== Homo sapiens TMEM26 (Transmembrane protein 26) [Q6ZUK4] ==

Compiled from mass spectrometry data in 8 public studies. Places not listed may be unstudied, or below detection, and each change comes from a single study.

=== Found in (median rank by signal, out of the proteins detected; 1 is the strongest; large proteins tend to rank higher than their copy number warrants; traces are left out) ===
iPSC-derived macrophages; #5500 of 9100 (1 study)
MCF7 cells; #5800 of 8600 (1 study)

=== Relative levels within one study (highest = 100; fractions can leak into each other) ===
MCF7 cells 100, HCC1569 cells 17, HCC70 cells 14, BT-549 cells 13, down to HCC1187 cells 7

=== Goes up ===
adrenocortical tumour vs normal adrenal tissue [adrenal gland tissue from children]: 1.6× (n=32)

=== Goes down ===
iPSC 201B7 vs parental dermal fibroblasts [human induced pluripotent stem cells 201B7 vs human dermal fibroblasts HDF1388 in culture]: quantified only in Fibroblasts (n=3)
M1 polarization (LPS + IFN-gamma) vs M2 polarization (IL-4 + IL-13) [in vitro polarized macrophages derived from blood monocytes of healthy donors]: quantified only in M2 macrophages (n=3)

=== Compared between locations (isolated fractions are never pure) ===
100,000 g pellet vs 10,000 g pellet [extracellular vesicles from conditioned medium of human Jurkat cells]: 2.1× higher (n=3)

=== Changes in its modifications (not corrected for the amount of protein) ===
S333 phosphorylation (Q6ZUK4): vvDD-IL2 vaccinia virus infection vs mock [human PANC-1 pancreatic carcinoma cells]: 1.9× higher (n=4)
S346 phosphorylation (Q6ZUK4): vvDD-IL2 vaccinia virus infection vs mock [human PANC-1 pancreatic carcinoma cells]: 1.4× lower (n=4)